## tonB3 (TonB3), Pseudomonas aeruginosa

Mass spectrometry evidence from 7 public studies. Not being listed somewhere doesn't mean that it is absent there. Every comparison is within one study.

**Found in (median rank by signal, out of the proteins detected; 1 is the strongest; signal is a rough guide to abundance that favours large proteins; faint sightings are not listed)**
- cultured cells (Pseudomonas aeruginosa with Pseudomonas phage phiKZ) — no. 1500 of 3300 (1 study)
- cultured cells (Pseudomonas aeruginosa with Pseudomonas phage WCHPA-P1) — no. 1700 of 3400 (1 study)
- cultured cells — no. 1800 of 3100 (6 studies, 1300 to 2200)
- intracellular in epithelial cells (Pseudomonas aeruginosa with Homo sapiens) — no. 2900 of 4200 (1 study)